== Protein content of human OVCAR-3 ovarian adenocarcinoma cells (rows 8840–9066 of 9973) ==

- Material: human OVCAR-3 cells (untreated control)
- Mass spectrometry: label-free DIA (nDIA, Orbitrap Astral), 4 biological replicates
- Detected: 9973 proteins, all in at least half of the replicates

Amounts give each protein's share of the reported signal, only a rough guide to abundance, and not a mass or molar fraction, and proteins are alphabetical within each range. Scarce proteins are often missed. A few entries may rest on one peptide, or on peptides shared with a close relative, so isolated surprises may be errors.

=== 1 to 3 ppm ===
Peroxisomal succinyl-coenzyme A thioesterase (ACOT4); Kynurenine formamidase (AFMID); A-kinase anchor protein 6 (AKAP6); Ankyrin repeat domain-containing protein 12 (ANKRD12); Brefeldin A-inhibited guanine nucleotide-exchange protein 3 (ARFGEF3); Rho GTPase-activating protein 42 (ARHGAP42); Rho guanine nucleotide exchange factor 26 (ARHGEF26); ADP-ribosylation factor-like protein 4D (ARL4D); Phospholipid-transporting ATPase IA (ATP8A1); BBSome complex member BBS5 (BBS5).
Bcl-2-like protein 11 (BCL2L11); B-cell lymphoma 3 protein (BCL3); B-cell CLL/lymphoma 7 protein family member A (BCL7A); BCL-6 corepressor (BCOR); Transcription factor TFIIIB component B'' homolog (BDP1); Class E basic helix-loop-helix protein 41 (BHLHE41); Butyrophilin subfamily 2 member A1 (BTN2A1); Glutaredoxin-like protein C5orf63 (C5orf63); Voltage-dependent calcium channel subunit alpha-2/delta-1 (CACNA2D1); Caspase recruitment domain-containing protein 9 (CARD9).
G1/S-specific cyclin-E1 (CCNE1); CCAAT/enhancer-binding protein alpha (CEBPA); Centromere protein P (CENPP); Centrosomal protein 20 (CEP20); CASP8 and FADD-like apoptosis regulator (CFLAR); Chromodomain-helicase-DNA-binding protein 9 (CHD9); Cysteine-rich hydrophobic domain-containing protein 2 (CHIC2); Carbohydrate sulfotransferase 11 (CHST11); Carbohydrate sulfotransferase 15 (CHST15); Carbohydrate sulfotransferase 2 (CHST2).
H(+)/Cl(-) exchange transporter 6 (CLCN6); Protein cornichon homolog 1 (CNIH1); Metal transporter CNNM1 (CNNM1); Collagen alpha-1(XXI) chain (COL21A1); Collagen alpha-1(XXIII) chain (COL23A1); E3 ubiquitin-protein ligase COP1 (COP1); Cytoplasmic polyadenylation element-binding protein 3 (CPEB3); Cytoplasmic polyadenylation element-binding protein 4 (CPEB4); Palmitoyl thioesterase CPT1C (CPT1C); Capping protein-inhibiting regulator of actin dynamics (CRACD).
Centrosome and spindle pole-associated protein 1 (CSPP1); Cardiotrophin-1 (CTF1); Ubiquitin carboxyl-terminal hydrolase CYLD (CYLD); Dachshund homolog 1 (DACH1); Death-associated protein kinase 2 (DAPK2); Protein DBF4 homolog A (DBF4); Death effector domain-containing protein (DEDD); Diacylglycerol kinase theta (DGKQ); D-glutamate cyclase, mitochondrial (DGLUCY); Dickkopf-related protein 3 (DKK3).
Homeobox protein DLX-1 (DLX1); Dimethylglycine dehydrogenase, mitochondrial (DMGDH); Dedicator of cytokinesis protein 2 (DOCK2); Structure-specific endonuclease subunit EME1 (EME1); Endoglin (ENG); Protein FAM193B (FAM193B); Fibroblast growth factor 13 (FGF13); Fibroblast growth factor receptor-like 1 (FGFRL1); Ribitol-5-phosphate transferase FKTN (FKTN); Filaggrin (FLG).
Formin-1 (FMN1); Forkhead box protein C1 (FOXC1); Forkhead box protein O3B (FOXO3B); Fucose mutarotase (FUOM); G antigen 2B/2C (GAGE2B/GAGE2D); Polypeptide N-acetylgalactosaminyltransferase 11 (GALNT11); GATA zinc finger domain-containing protein 1 (GATAD1); Gamma-glutamylaminecyclotransferase (GGACT); Zinc finger protein GLI2 (GLI2); Glutamate dehydrogenase 2, mitochondrial (GLUD2).
G-protein coupled receptor-associated sorting protein 2 (GPRASP2); G-protein-signaling modulator 2 (GPSM2); General transcription factor IIH subunit 5 (GTF2H5); Glucoside xylosyltransferase 2 (GXYLT2); Histone H2B type 2-F (H2BC18/H2BC9); MTRF1L release factor glutamine methyltransferase (HEMK1); Homeobox protein Hox-A5 (HOXA5); Putative heat shock protein HSP 90-alpha A4 (HSP90AA4P); Heat shock 70 kDa protein 12B (HSPA12B); Interferon-induced protein 44 (IFI44).
Intraflagellar transport protein 80 homolog (IFT80); Insulin-like growth factor 1 receptor (IGF1R); Interleukin-7 (IL7); Inhibitor of growth protein 1 (ING1); Inositol polyphosphate multikinase (IPMK); Actin-binding protein IPP (IPP); KICSTOR complex protein ITFG2 (ITFG2); Centrosomal protein kizuna (KIZ); KICSTOR complex protein kaptin (KPTN); Kynureninase (KYNU).
Ligand-dependent nuclear receptor corepressor-like protein (LCORL); Protein lin-37 homolog (LIN37); Lipase maturation factor 1 (LMF1); Leucine-rich repeat neuronal protein 2 (LRRN2); U7 snRNA-associated Sm-like protein LSm10 (LSM10); Protein LTO1 homolog (LTO1); Leucine zipper putative tumor suppressor 3 (LZTS3); MAP kinase-activated protein kinase 5 (MAPKAPK5); MAP/microtubule affinity-regulating kinase 4 (MARK4); Microcephalin (MCPH1).
MAPK regulated corepressor interacting protein 2 (MCRIP2); E3 ubiquitin-protein ligase makorin-3 (MKRN3); Protein MMP24OS (MMP24OS); Metal regulatory transcription factor 1 (MTF1); Peptide chain release factor 1-like, mitochondrial (MTRF1L); Myosin-6 (MYH6); SOSS complex subunit B2 (NABP1); Putative nascent polypeptide-associated complex subunit alpha-like protein (NACA4P); Nuclear receptor coactivator 1 (NCOA1); Nuclear envelope integral membrane protein 2 (NEMP2).
Endoplasmic reticulum membrane sensor NFE2L1 (NFE2L1); Homeobox protein Nkx-2.1 (NKX2-1); Neuroligin-2 (NLGN2); Neuropeptide W (NPW); Nuclear receptor subfamily 1 group D member 2 (NR1D2); Neuropilin-2 (NRP2); Neurexophilin-4 (NXPH4); Neuronal tyrosine-phosphorylated phosphoinositide-3-kinase adapter 2 (NYAP2); Ornithine decarboxylase (ODC1); Oxysterol-binding protein-related protein 7 (OSBPL7).
Oxidoreductase-like domain-containing protein 1 (OXLD1); PACRG-like protein (PACRGL); Protein kinase C and casein kinase substrate in neurons protein 1 (PACSIN1); Pre-B-cell leukemia transcription factor 3 (PBX3); PHD finger protein 13 (PHF13); PHD finger protein 20 (PHF20); GPI ethanolamine phosphate transferase 1 (PIGN); Glucosaminyl-phosphatidylinositol-acyltransferase PIGW (PIGW); Phosphatidylinositol 3-kinase regulatory subunit gamma (PIK3R3); Periostin (POSTN).
PRELI domain-containing protein 1, mitochondrial (PRELID1); PRELI domain containing protein 3B (PRELID3B); DNA-directed primase/polymerase protein (PRIMPOL); cGMP-dependent protein kinase 1 (PRKG1); Peripherin (PRPH); Transmembrane gamma-carboxyglutamic acid protein 4 (PRRG4); Pentatricopeptide repeat-containing protein 2, mitochondrial (PTCD2); R3H domain-containing protein 4 (R3HDM4); Ras-related protein Rab-20 (RAB20); Rap guanine nucleotide exchange factor 5 (RAPGEF5).
Ras and EF-hand domain-containing protein (RASEF); Ras association domain-containing protein 1 (RASSF1); RB-associated KRAB zinc finger protein (RBAK); Retinoblastoma-like protein 2 (RBL2); DNA-binding protein RFXANK (RFXANK); RANBP2-like and GRIP domain-containing protein 2 (RGPD2); E3 ubiquitin-protein ligase RNF139 (RNF139); E3 ubiquitin-protein ligase RNF187 (RNF187); E3 ubiquitin-protein ligase RNF216 (RNF216); E3 ubiquitin-protein ligase RNF34 (RNF34).
E3 ubiquitin-protein ligase NRDP1 (RNF41); Ribosomal protein eL22-like (RPL22L1); Ribosomal protein uL24-like (RPL26L1); Store-operated calcium entry-associated regulatory factor (SARAF); Sodium channel and clathrin linker 1 (SCLT1); Epithelial sodium channel subunit alpha (SCNN1A); Serologically defined colon cancer antigen 8 (SDCCAG8); Selenoprotein M (SELENOM); Semaphorin-4G (SEMA4G); Secretion-regulating guanine nucleotide exchange factor (SERGEF).
SET domain-containing protein 9 (SETD9); Serine/threonine-protein kinase Sgk3 (SGK3); Phosphatidylcholine:ceramide cholinephosphotransferase 2 (SGMS2); SH3 and PX domain-containing protein 2A (SH3PXD2A); SUMO-interacting motif-containing protein 1 (SIMC1); Apoptosis regulatory protein Siva (SIVA1); Excitatory amino acid transporter 3 (SLC1A1); Brain mitochondrial carrier protein 1 (SLC25A14); CMP-sialic acid transporter (SLC35A1); Solute carrier family 35 member C2 (SLC35C2).
Solute carrier family 35 member F5 (SLC35F5); Sugar phosphate exchanger 3 (SLC37A3); Structure-specific endonuclease subunit SLX4 (SLX4); snRNA-activating protein complex subunit 5 (SNAPC5); Ankyrin repeat domain-containing protein SOWAHB (SOWAHB); Transcription factor SOX-13 (SOX13); Calcium-responsive transactivator (SS18L1); Single-stranded DNA-binding protein 2 (SSBP2); StAR-related lipid transfer protein 5 (STARD5); Serine/threonine-protein kinase 36 (STK36).
Rho GTPase-activating protein SYDE1 (SYDE1); Tandem C2 domains nuclear protein (TC2N); Tectonic-2 (TCTN2); Thyrotroph embryonic factor (TEF); CST complex subunit TEN1 (TEN1); Terminal nucleotidyltransferase 4A (TENT4A); THAP domain-containing protein 7 (THAP7); Tigger transposable element-derived protein 1 (TIGD1); Transducin-like enhancer protein 4 (TLE4); Tolloid-like protein 2 (TLL2).
Transmembrane protein 120A (TMEM120A); Transmembrane protein 14B (TMEM14B); Transmembrane protein 161B (TMEM161B); Transmembrane protein 18 (TMEM18); Protein O-mannosyl-transferase TMEM260 (TMEM260); Transmembrane protein 9B (TMEM9B); Tumor necrosis factor alpha-induced protein 8 (TNFAIP8); Activated CDC42 kinase 1 (TNK2); E3 ubiquitin-protein ligase TRIM62 (TRIM62); Probable tRNA (uracil-O(2)-)-methyltransferase (TRMT44).
Protein tweety homolog 3 (TTYH3); UDP-glucuronosyltransferase 2B17 (UGT2B17); Ubiquinol-cytochrome c reductase complex assembly factor 4 (UQCC4); Actin-binding protein WASF3 (WASF3); WD repeat-containing protein 5B (WDR5B); WAP four-disulfide core domain protein 2 (WFDC2); Serine/threonine-protein kinase WNK3 (WNK3); Probable splicing factor YJU2B (YJU2B); Zinc finger BED domain-containing protein 4 (ZBED4); Zinc finger BED domain-containing protein 6 (ZBED6).
Zinc finger and BTB domain-containing protein 45 (ZBTB45); Zinc finger C4H2 domain-containing protein (ZC4H2); Zinc finger protein with KRAB and SCAN domains 8 (ZKSCAN8); Zinc finger protein 160 (ZNF160); Zinc finger protein 3 (ZNF3); Zinc finger protein 317 (ZNF317); Zinc finger protein 335 (ZNF335); Zinc finger protein 34 (ZNF34); Zinc finger protein 573 (ZNF573); Zinc finger protein 585B (ZNF585B).
Zinc finger protein 646 (ZNF646); Zinc finger protein 652 (ZNF652); Zinc finger protein 667 (ZNF667); Zinc finger protein 672 (ZNF672); Zinc finger protein 696 (ZNF696); Zinc finger protein 780A (ZNF780A); Zinc finger protein 791 (ZNF791).